== Gastric corpus proteins in atrophic versus non-atrophic H. pylori gastritis in Mongolian gerbils [1-252 of 504] ==

All animals in this comparison were Mongolian gerbils infected for 12–16 weeks with wild-type Helicobacter pylori strain 7.13. Some developed atrophic gastritis, with loss of corpus parietal and chief cells accompanied by dysplasia or carcinoma, while others had only mild gastritis without atrophy. Corpus tissue from the two outcomes was compared by label-free LC-MS/MS of tryptic peptides extracted from tissue sections.

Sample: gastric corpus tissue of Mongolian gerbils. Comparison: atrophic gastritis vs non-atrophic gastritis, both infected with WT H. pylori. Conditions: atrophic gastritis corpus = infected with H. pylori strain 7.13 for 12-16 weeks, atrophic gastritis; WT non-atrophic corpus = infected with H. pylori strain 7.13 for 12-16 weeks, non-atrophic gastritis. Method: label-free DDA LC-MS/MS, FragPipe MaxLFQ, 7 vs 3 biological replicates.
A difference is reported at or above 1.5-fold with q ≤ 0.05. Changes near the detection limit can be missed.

Of 1619 proteins tested, 263 were higher and 241 lower in “atrophic gastritis corpus” than in “WT non-atrophic corpus”.

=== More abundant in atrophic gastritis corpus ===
deoxynucleoside triphosphate triphosphohydrolase SAMHD1 (XP_021519801.1): 29-fold; signal transducer and activator of transcription 1-alpha/beta isoform X2 (XP_021498711.1): 27-fold; lysozyme C-2 (XP_021499308.1): 22-fold; coronin-1A (XP_021491611.1): 21-fold; eosinophil peroxidase (XP_021519633.1): 19-fold; tryptophan--tRNA ligase, cytoplasmic (XP_021498254.1): 8.6-fold; leukocyte elastase inhibitor (XP_021509336.1): 6.8-fold; plastin-2 (XP_021490726.1): 6.4-fold; major vault protein (XP_021491523.1): 5.8-fold; glucose-6-phosphate 1-dehydrogenase (XP_021514945.1): 4.8-fold; proteasome activator complex subunit 1 (XP_021506014.1): 4.6-fold; GDP-mannose 4,6 dehydratase, partial (XP_021500376.1): 4.2-fold; galectin-3 (XP_021496937.1): 4.1-fold; 6-phosphogluconate dehydrogenase, decarboxylating (XP_021488044.1): 4-fold; 5'(3')-deoxyribonucleotidase, cytosolic type isoform X2 (XP_021491177.1): 3.9-fold; cytosol aminopeptidase (XP_021512947.1): 3.8-fold; glutamine--fructose-6-phosphate aminotransferase [isomerizing] 1 isoform X1 (XP_021516523.1): 3.8-fold; bifunctional 3'-phosphoadenosine 5'-phosphosulfate synthase 2 isoform X1 (XP_021515508.1): 3.8-fold; nucleolar RNA helicase 2 (XP_021507131.1): 3.7-fold; tyrosine-protein phosphatase non-receptor type 6 isoform X1 (XP_021492652.1): 3.6-fold; annexin A1 (XP_021508209.1): 3.6-fold; fibronectin isoform X7 (XP_021507233.1): 3.6-fold; complement C3 (XP_021487496.1): 3.4-fold; tenascin isoform X3 (XP_021516256.1): 3.3-fold; inter-alpha-trypsin inhibitor heavy chain H1 isoform X2 (XP_021490888.1): 3.3-fold.
histone H1.1 (XP_021500537.1): 3.3-fold; rho-related (NP_001181530.1): 3.2-fold; acetyl-coenzyme A synthetase, cytoplasmic isoform X1 (XP_021496187.1): 3.2-fold; dual oxidase 2 (XP_021500757.1): 3.2-fold; interferon-induced transmembrane protein 3 (XP_021501899.1): 3.2-fold; serpin B6-like (XP_021513442.1): 3.2-fold; vasodilator-stimulated phosphoprotein isoform X1 (XP_021497845.1): 3.1-fold; inter-alpha-trypsin inhibitor heavy chain H2 (XP_021487517.1): 3-fold; hemopexin (XP_021510763.1): 3-fold; mucin-5AC-like (XP_021511433.1): 2.9-fold; 2',3'-cyclic-nucleotide 3'-phosphodiesterase isoform X1 (XP_021483159.1): 2.8-fold; profilin-1 (XP_021507285.1): 2.8-fold; biglycan (XP_021483629.1): 2.7-fold; fibrinogen alpha chain (XP_021490291.1): 2.7-fold; UDP-glucose 4-epimerase (XP_021487193.1): 2.7-fold; plasminogen isoform X1 (XP_021503417.1): 2.7-fold; fibrinogen gamma chain isoform X1 (XP_021490289.1): 2.7-fold; protein FAM3D isoform X1 (XP_021505579.1): 2.7-fold; fatty acid synthase (XP_021493105.1): 2.6-fold; anterior gradient protein 2 homolog (XP_021507057.1): 2.6-fold; protein-glutamine gamma-glutamyltransferase 2 (XP_021519595.1): 2.5-fold; murinoglobulin-2-like (XP_021488326.1): 2.5-fold; actin-related protein 2/3 complex subunit 1B (XP_021515736.1): 2.5-fold; proteasome subunit alpha type-5 (XP_021487392.1): 2.5-fold; extended synaptotagmin-1 (XP_021510454.1): 2.4-fold.
histone H1.5 isoform X1 (XP_021511761.1): 2.4-fold; ras-related C3 botulinum toxin substrate 2 isoform X1 (XP_021492441.1): 2.3-fold; nicotinamide phosphoribosyltransferase isoform X1 (XP_021501566.1): 2.3-fold; transmembrane 9 superfamily member 4 isoform X1 (XP_021495372.1): 2.3-fold; tyrosine-protein kinase Lyn-like, partial (XP_021484182.1): 2.2-fold; PRA1 family protein 3 (XP_021498041.1): 2.2-fold; galectin-4 (XP_021499614.1): 2.2-fold; Proteasome subunit alpha type-2 (Psma2): 2.2-fold; serpin H1 (XP_021511969.1): 2.2-fold; Myotrophin (Mtpn): 2.2-fold; heterogeneous nuclear ribonucleoprotein A0 (XP_021509954.1): 2.1-fold; bifunctional purine biosynthesis protein PURH (XP_021507239.1): 2.1-fold; XP_021502206.1: 2.1-fold; proteasome subunit beta type-1 (XP_021513092.1): 2.1-fold; adenine phosphoribosyltransferase (XP_021486809.1): 2.1-fold; leukotriene A-4 hydrolase (XP_021511142.1): 2.1-fold; myb-binding protein 1A (XP_021513038.1): 2.1-fold; aldo-keto reductase family 1 member C13-like (XP_021482385.1): 2.1-fold; coronin-7 isoform X3 (XP_021488095.1): 2.1-fold; Golgi membrane protein 1 isoform X1 (XP_021503461.1): 2.1-fold; very-long-chain 3-oxoacyl-CoA reductase (XP_021483014.1): 2.1-fold; beta-catenin-like protein 1 (XP_021519658.1): 2.1-fold; SWI/SNF-related matrix-associated actin-dependent regulator of chromatin subfamily A member 5 (XP_021504287.1): 2-fold; L-lactate dehydrogenase A chain (XP_021510880.1): 2-fold; ribosomal L1 domain-containing protein 1 (XP_021509768.1): 2-fold.
basic leucine zipper and W2 domain-containing protein 2 (XP_021507051.1): 2-fold; enhancer of mRNA-decapping protein 4 isoform X1 (XP_021487874.1): 2-fold.

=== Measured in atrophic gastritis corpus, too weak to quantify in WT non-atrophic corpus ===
tapasin (XP_021485517.1): 7/7 replicates; bone marrow proteoglycan (XP_021498601.1): 6/7 replicates; immunity-related (XP_021516112.1): 7/7 replicates; immunity-related (XP_021497038.1): 7/7 replicates; apolipoprotein B-100 (XP_021509979.1): 6/7 replicates; neutrophil cytosol factor 1 (XP_021502366.1): 6/7 replicates; proteasome subunit beta type-8 (XP_021485317.1): 6/7 replicates; proteasome activator complex subunit 2 isoform X1 (XP_021506042.1): 7/7 replicates; cytochrome b-245 light chain (XP_021486909.1): 6/7 replicates; complement C1q subcomponent subunit A (XP_021487124.1): 6/7 replicates; guanylate-binding protein 4-like (XP_021517122.1): 7/7 replicates; lactotransferrin (XP_021510351.1): 6/7 replicates; interferon-inducible (XP_021516485.1): 7/7 replicates; cytochrome b-245 heavy chain (XP_021518265.1): 7/7 replicates; polypeptide N-acetylgalactosaminyltransferase 3 (XP_021482755.1): 7/7 replicates.
aldose reductase-related protein 1 (XP_021490796.1): 7/7 replicates; peptidoglycan recognition protein 1 (XP_021497802.1): 6/7 replicates; antigen peptide transporter 2 (XP_021485304.1): 7/7 replicates; integrin beta-2 (XP_021486607.1): 7/7 replicates; protein RCC2 (XP_021484371.1): 6/7 replicates; guanylate-binding protein 5-like (XP_021517121.1): 6/7 replicates; high affinity immunoglobulin epsilon receptor subunit gamma (XP_021502809.1): 6/7 replicates; receptor-type tyrosine-protein phosphatase C isoform X1 (XP_021511601.1): 7/7 replicates; normal mucosa of esophagus-specific gene 1 protein (XP_021500755.1): 6/7 replicates; poly (XP_021490311.1): 6/7 replicates; indoleamine 2,3-dioxygenase 2-like (XP_021511386.1): 6/7 replicates; antithrombin-III (XP_021512431.1): 7/7 replicates; ribonuclease inhibitor isoform X1 (XP_021501889.1): 7/7 replicates; integrin alpha-M (XP_021517702.1): 6/7 replicates; von Willebrand factor A domain-containing protein 5A isoform X1 (XP_021513412.1): 6/7 replicates.
polymeric immunoglobulin receptor (XP_021495807.1): 7/7 replicates; muscleblind-like protein 2 isoform X1 (XP_021500406.1): 7/7 replicates; integrin alpha-L (XP_021491602.1): 6/7 replicates; proteasome subunit beta type-10 (XP_021488643.1): 7/7 replicates; purine nucleoside phosphorylase (XP_021494702.1): 6/7 replicates; antigen peptide transporter 1 (XP_021485232.1): 7/7 replicates; BTB/POZ domain-containing protein KCTD12 (XP_021496900.1): 6/7 replicates; GTPase IMAP family member 4-like (XP_021517574.1): 6/7 replicates; squamous cell carcinoma antigen recognized by T-cells 3 (XP_021501726.1): 6/7 replicates; serine protease inhibitor A3N-like (XP_021502692.1): 6/7 replicates; poly (XP_021512719.1): 6/7 replicates; E3 ubiquitin-protein ligase DTX3L (XP_021490316.1): 6/7 replicates; pleiotropic regulator 1 (XP_021490281.1): 6/7 replicates; vasodilator-stimulated phosphoprotein isoform X2 (XP_021497846.1): 7/7 replicates; ena/VASP-like protein isoform X1 (XP_021498247.1): 6/7 replicates.
GTPase IMAP family member 7-like (XP_021517565.1): 6/7 replicates; fermitin family homolog 3 (XP_021497930.1): 7/7 replicates; rho guanine nucleotide exchange factor 1 (XP_021519867.1): 7/7 replicates; thymopoietin isoform X2 (XP_021482555.1): 6/7 replicates; inter-alpha-trypsin inhibitor heavy chain H4 isoform X1 (XP_021490885.1): 6/7 replicates; protein PML-like isoform X3 (XP_021503376.1): 6/7 replicates; xanthine dehydrogenase/oxidase isoform X1 (XP_021506879.1): 7/7 replicates; ras-related protein Rab-32 (XP_021482222.1): 6/7 replicates; proliferating cell nuclear antigen (XP_021506820.1): 6/7 replicates; 116 kDa U5 small nuclear ribonucleoprotein component isoform X1 (XP_005369150.1): 6/7 replicates; hydroxymethylglutaryl-CoA synthase, cytoplasmic (XP_021505838.1): 6/7 replicates; neutrophil cytosol factor 2 (XP_021488545.1): 6/7 replicates; glutathione peroxidase 2 (XP_021491207.1): 6/7 replicates; ras-related protein Rab-8B (XP_021494015.1): 7/7 replicates; serine/threonine-protein kinase 4 (XP_021491981.1): 7/7 replicates.
zinc finger CCCH-type antiviral protein 1-like (XP_021490789.1): 7/7 replicates; matrix metalloproteinase-9 (XP_021494040.1): 6/7 replicates; bifunctional 3'-phosphoadenosine 5'-phosphosulfate synthase 1 (XP_021519567.1): 6/7 replicates; proteasome subunit beta type-2 (XP_021508226.1): 6/7 replicates; cathepsin K (XP_021483468.1): 6/7 replicates; sterile alpha motif domain-containing protein 9-like (XP_021508901.1): 7/7 replicates; erlin-1 (XP_021500336.1): 6/7 replicates; OCIA domain-containing protein 2 (XP_021501587.1): 6/7 replicates; RNA-binding protein 12 isoform X6 (XP_021496207.1): 6/7 replicates; aminopeptidase N (XP_021514606.1): 6/7 replicates; formin-like protein 1 isoform X1 (XP_021487586.1): 6/7 replicates; poly (XP_021490328.1): 6/7 replicates; acylcarnitine hydrolase-like isoform X1 (XP_021487307.1): 6/7 replicates; intercellular adhesion molecule 1 (XP_021504876.1): 7/7 replicates; tyrosine-protein phosphatase non-receptor type 1 (XP_021493306.1): 6/7 replicates.
complement C1q subcomponent subunit B (XP_021487121.1): 6/7 replicates; glycogen phosphorylase, liver form (XP_021509663.1): 6/7 replicates; metastasis-associated protein MTA2 isoform X1 (XP_021507539.1): 7/7 replicates.

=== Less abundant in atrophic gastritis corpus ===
methylmalonate-semialdehyde dehydrogenase [acylating], mitochondrial (XP_021489810.1): 8.1-fold; gastricsin (XP_021495684.1): 7.5-fold; branched-chain-amino-acid aminotransferase, mitochondrial (XP_021496072.1): 7.2-fold; glutamine synthetase (XP_021488531.1): 7-fold; gastric intrinsic factor (XP_021517775.1): 6.7-fold; isocitrate dehydrogenase (XP_021509414.1): 6.6-fold; cytochrome b-c1 complex subunit 7 (XP_021483980.1): 6.3-fold; acetyl-CoA acetyltransferase, mitochondrial isoform X1 (XP_021494369.1): 6-fold; protein disulfide-isomerase A2 (XP_021492818.1): 5.9-fold.
2-oxoisovalerate dehydrogenase subunit alpha, mitochondrial (XP_021513175.1): 5.7-fold; glutathione S-transferase kappa 1 isoform X1 (XP_021508326.1): 5.5-fold; enoyl-CoA delta isomerase 1, mitochondrial (XP_021500381.1): 5.4-fold; fatty acid-binding protein, heart (XP_021492230.1): 5.3-fold; propionyl-CoA carboxylase alpha chain, mitochondrial isoform X1 (XP_021500105.1): 5.1-fold; acetyl-coenzyme A synthetase 2-like, mitochondrial (XP_021519107.1): 5.1-fold; propionyl-CoA carboxylase beta chain, mitochondrial, partial (XP_021519247.1): 5.1-fold; potassium-transporting ATPase alpha chain 1 isoform X1 (XP_021498020.1): 5-fold; cytochrome c oxidase subunit 6B1 (XP_021497016.1): 5-fold.
enoyl-CoA hydratase, mitochondrial (XP_021493515.1): 5-fold; succinate-semialdehyde dehydrogenase, mitochondrial (XP_021497071.1): 4.8-fold; lipoamide acyltransferase component of branched-chain alpha-keto acid dehydrogenase complex, mitochondrial (XP_021498383.1): 4.8-fold; drebrin isoform X1 (XP_021494794.1): 4.7-fold; L-lactate dehydrogenase B chain (XP_021514532.1): 4.7-fold; beta-1-syntrophin, partial (XP_021515377.1): 4.6-fold; hydroxyacyl-coenzyme A dehydrogenase, mitochondrial (XP_021501042.1): 4.6-fold; isovaleryl-CoA dehydrogenase, mitochondrial (XP_021496278.1): 4.4-fold; succinate--CoA ligase (XP_021493274.1): 4.4-fold.
3-hydroxyisobutyrate dehydrogenase, mitochondrial (XP_021488478.1): 4.3-fold; peptidyl-prolyl cis-trans isomerase FKBP11 isoform X1 (XP_021490582.1): 4.2-fold; creatine kinase B-type (XP_021511664.1): 4.2-fold; NAD(P) transhydrogenase, mitochondrial-like (XP_021519537.1): 4.1-fold; MICOS complex subunit Mic19-like (XP_021508566.1): 4-fold; aspartate aminotransferase, cytoplasmic (XP_021500321.1): 4-fold; creatine kinase U-type, mitochondrial (XP_021505542.1): 4-fold; dihydrolipoyl dehydrogenase, mitochondrial (XP_021509873.1): 4-fold; L-threonine 3-dehydrogenase, mitochondrial (XP_021514101.1): 3.9-fold.
NADH dehydrogenase [ubiquinone] 1 alpha subcomplex subunit 7 isoform X2 (XP_021508562.1): 3.9-fold; acyl-CoA dehydrogenase family member 10 (XP_021488839.1): 3.9-fold; basigin isoform X1 (XP_021497539.1): 3.9-fold; inorganic pyrophosphatase 2, mitochondrial-like (XP_021509921.1): 3.8-fold; NADH dehydrogenase [ubiquinone] iron-sulfur protein 4, mitochondrial-like (XP_021518856.1): 3.8-fold; fumarate hydratase, mitochondrial, partial (XP_021519411.1): 3.7-fold; Cytochrome c, somatic (Cycs): 3.7-fold; retinoic acid-induced protein 3 (XP_021489775.1): 3.7-fold; aconitate hydratase, mitochondrial (XP_021502204.1): 3.6-fold.
ATP synthase subunit d, mitochondrial (XP_021491088.1): 3.6-fold; methylmalonyl-CoA mutase, mitochondrial (XP_021514705.1): 3.6-fold; hydroxymethylglutaryl-CoA lyase, mitochondrial isoform X1 (XP_021487155.1): 3.6-fold; ATP synthase subunit e, mitochondrial (XP_021501306.1): 3.6-fold; succinate--CoA ligase (XP_021508123.1): 3.6-fold; dihydrolipoyllysine-residue succinyltransferase component of 2-oxoglutarate dehydrogenase complex, mitochondrial (XP_021489850.1): 3.6-fold; succinate--CoA ligase (XP_021487622.1): 3.5-fold; NADH dehydrogenase [ubiquinone] iron-sulfur protein 5-like (XP_021516757.1): 3.5-fold; fumarate hydratase, mitochondrial-like, partial (XP_021514186.1): 3.4-fold.
O-acetyl-ADP-ribose deacetylase MACROD1 isoform X3 (XP_021497948.1): 3.4-fold; pyruvate carboxylase, mitochondrial (XP_021505970.1): 3.4-fold; citrate lyase subunit beta-like protein, mitochondrial (XP_021500144.1): 3.3-fold; sushi domain-containing protein 2 isoform X1 (XP_021509442.1): 3.3-fold; delta-1-pyrroline-5-carboxylate dehydrogenase, mitochondrial (XP_021483598.1): 3.3-fold; transcription factor A, mitochondrial-like (XP_021483058.1): 3.3-fold; NADH dehydrogenase [ubiquinone] 1 beta subcomplex subunit 8, mitochondrial (XP_021505272.1): 3.2-fold; histone H1.0 (XP_021483072.1): 3.2-fold; electron transfer flavoprotein subunit beta (XP_021501466.1): 3.2-fold.
very long-chain specific acyl-CoA dehydrogenase, mitochondrial isoform X1 (XP_021503790.1): 3.2-fold; long-chain specific acyl-CoA dehydrogenase, mitochondrial (XP_021511366.1): 3.2-fold; carbonyl reductase (XP_021500504.1): 3.2-fold; alpha-aminoadipic semialdehyde dehydrogenase (XP_021514479.1): 3.2-fold; cytochrome c oxidase subunit NDUFA4 (XP_021519240.1): 3.2-fold; 28S ribosomal protein S36, mitochondrial (XP_021519664.1): 3.1-fold; NADH dehydrogenase [ubiquinone] 1 beta subcomplex subunit 10 (XP_021500452.1): 3.1-fold; protein kinase C and casein kinase substrate in neurons protein 2 isoform X4 (XP_021498829.1): 3.1-fold; MICOS complex subunit Mic19 (XP_021484128.1): 3.1-fold.
thiosulfate sulfurtransferase (XP_021492430.1): 3.1-fold; glutaryl-CoA dehydrogenase, mitochondrial isoform X1 (XP_021487875.1): 3.1-fold; short-chain specific acyl-CoA dehydrogenase, mitochondrial (XP_021487490.1): 3.1-fold; NADH dehydrogenase [ubiquinone] 1 alpha subcomplex subunit 12 (XP_021503503.1): 3.1-fold; NADH dehydrogenase [ubiquinone] 1 beta subcomplex subunit 7 (XP_021487841.1): 3-fold.

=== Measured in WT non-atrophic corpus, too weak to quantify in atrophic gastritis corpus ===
glutathione S-transferase alpha-4 (XP_021512120.1): 3/3 replicates; protein phosphatase 1 regulatory subunit 1B isoform X1 (XP_021515550.1): 3/3 replicates; methylmalonyl-CoA epimerase, mitochondrial (XP_021515625.1): 3/3 replicates; appetite-regulating hormone (XP_021493351.1): 3/3 replicates; mitochondrial import inner membrane translocase subunit TIM14 (XP_021506101.1): 3/3 replicates; 3-methyl-2-oxobutanoate dehydrogenase [lipoamide] kinase, mitochondrial (XP_021517698.1): 3/3 replicates; mimitin, mitochondrial (XP_021488436.1): 3/3 replicates; histidine triad nucleotide-binding protein 3 (XP_021504604.1): 3/3 replicates; haloacid dehalogenase-like hydrolase domain-containing 5 (XP_021488327.1): 3/3 replicates; mitochondrial fission regulator 1-like isoform X1 (XP_021498913.1): 3/3 replicates; galactose-1-phosphate uridylyltransferase isoform X2 (XP_021490173.1): 3/3 replicates; Tubulin alpha-8 chain (Tuba8): 3/3 replicates; amidophosphoribosyltransferase isoform X1 (XP_021518269.1): 3/3 replicates; L-2-hydroxyglutarate dehydrogenase, mitochondrial, partial (XP_021506602.1): 3/3 replicates; protein FAM234A isoform X1 (XP_021485308.1): 3/3 replicates; 28S ribosomal protein S18b, mitochondrial (XP_021507031.1): 3/3 replicates; tumor protein D52 (XP_021487990.1): 3/3 replicates; putative hydroxypyruvate isomerase (XP_021500217.1): 3/3 replicates; 28S ribosomal protein S7, mitochondrial (XP_021491255.1): 3/3 replicates.
ribosome-releasing factor 2, mitochondrial isoform X1 (XP_021495247.1): 3/3 replicates.

Atrophic corpus contains proteins of interferon-driven antigen processing (tapasin, immunoproteasome subunit beta-8, proteasome activator subunit 2, guanylate-binding protein 4-like) and of the neutrophil NADPH oxidase (neutrophil cytosol factors 1 and 2, cytochrome b-245 light chain), which are not detected in non-atrophic corpus. Gastricsin, gastric intrinsic factor and many mitochondrial enzymes of branched-chain amino acid and fatty acid breakdown are lower. Appetite-regulating hormone (ghrelin), which is made by endocrine cells of the corpus, is detected only in non-atrophic corpus.